## Dolichyl-diphosphooligosaccharide--protein glycosyltransferase subunit WBP1 (WBP1), Saccharomyces cerevisiae

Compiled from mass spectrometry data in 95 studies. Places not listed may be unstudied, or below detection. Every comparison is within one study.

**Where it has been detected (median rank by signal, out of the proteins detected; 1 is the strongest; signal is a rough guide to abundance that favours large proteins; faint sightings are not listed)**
- cultured cells | #720 of 3200 (77 studies, middle half 600 to 950)
- meiotic cells | #750 of 2600 (1 study)
- colonies | #990 of 2500 (1 study)

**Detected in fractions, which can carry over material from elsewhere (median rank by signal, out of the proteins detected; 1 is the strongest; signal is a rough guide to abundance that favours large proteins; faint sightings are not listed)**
- cultured cells, ER membranes, Rtn1 immunoisolation | #41 of 1600 (1 study)
- cultured cells, vacuolar membrane | #84 of 2600 (1 study)
- cultured cells, ER membranes, Elo3 immunoisolation | #78 of 2100 (1 study)
- cultured cells, 6,000 g pellet | #220 of 4000 (1 study)
- cultured cells, carbonate-washed membranes | #220 of 2900 (1 study)
- cultured cells, 3,000 g pellet | #310 of 3900 (1 study)
- cultured cells, 1,000 g pellet | #310 of 3900 (1 study)
- cultured cells, insoluble fraction | #300 of 3000 (2 studies, 300 to 310)
- cultured cells, 12,000 g pellet | #340 of 3600 (1 study)
- cultured cells, nucleus | #370 of 3400 (2 studies, 300 to 440)
- cultured cells, vacuoles | #300 of 1600 (4 studies, 210 to 360)
- cultured cells, mitochondria | #410 of 2900 (4 studies, 320 to 670)
- cultured cells, ribosomes | #400 of 1900 (1 study)
- cultured cells, crude membranes | #640 of 3500 (1 study)
- cultured cells, chromatin | #750 of 4000 (1 study)
- cultured cells, 24,000 g pellet | #860 of 3400 (1 study)

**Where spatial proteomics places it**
- endoplasmic reticulum | yeast cells

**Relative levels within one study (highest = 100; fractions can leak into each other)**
- fractions of cultured cells: ER membranes, Rtn1 immunoisolation 100, carbonate-washed membranes 16, crude membranes 7, whole 3
- fractions of cultured cells: 6,000 g pellet 100, 3,000 g pellet 91, 1,000 g pellet 85, 12,000 g pellet 45, down to 78,000 g pellet 1

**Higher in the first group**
- nitrogen limitation (C/N 30) vs carbon limitation — Saccharomyces cerevisiae chemostat cultures at dilution rate 0.2 per hour — 1.8x (n=2)
- nitrogen limitation (C/N 50) vs carbon limitation — Saccharomyces cerevisiae chemostat cultures at dilution rate 0.2 per hour — 2.1x (n=2)
- 12 °C vs 30 °C — Saccharomyces cerevisiae bioethanol strain Ethanol Red grown in anaerobic glucose-limited chemostats — 2.9x (n=3)

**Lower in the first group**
- Zeocin vs untreated, in wild-type cells — chromatin fraction of alpha-factor G1-arrested Saccharomyces cerevisiae cells — 1.6x (n=3)
- desiccated and rehydrated soluble fraction vs total lysate — clarified lysate of Saccharomyces cerevisiae BY4742 cells from log-phase culture — 9.4x (n=3)

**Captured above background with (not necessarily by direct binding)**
- His-Hsc82 pull-down vs untagged strain pull-down — cobalt-affinity pull-downs from UV-irradiated Saccharomyces cerevisiae W303 cells — 2.2x (n=3)
- Atg11-3GFP pull-down vs GFP alone — anti-GFP pull-downs from phosphate-starved (8 h) Saccharomyces cerevisiae cells — quantified only in Atg11-GFP (n=4)
- ALFA-tagged Lcb1 pull-down vs untagged control pull-down — anti-ALFA pull-downs from Saccharomyces cerevisiae cells — 3.6x (n=3)
- ALFA-tagged Lcb1 lacking transmembrane helix 1 pull-down vs untagged control pull-down — anti-ALFA pull-downs from Saccharomyces cerevisiae cells — 2.3x (n=3)

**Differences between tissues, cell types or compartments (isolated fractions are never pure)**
- pellet vs supernatant fraction, unstressed — high-speed sedimentation fractions of cross-linked lysate of Saccharomyces cerevisiae cells expressing Myc-tagged Tpk3 — 3.1x higher (n=3)
- Elo3-isolated ER membranes vs whole cell lysate — Saccharomyces cerevisiae cells expressing Elo3 bait grown in SCD complete medium — 28x higher (n=3)
- Rtn1-isolated ER membranes vs whole cell lysate — Saccharomyces cerevisiae cells expressing Rtn1 bait grown in SCD complete medium — 23x higher (n=3)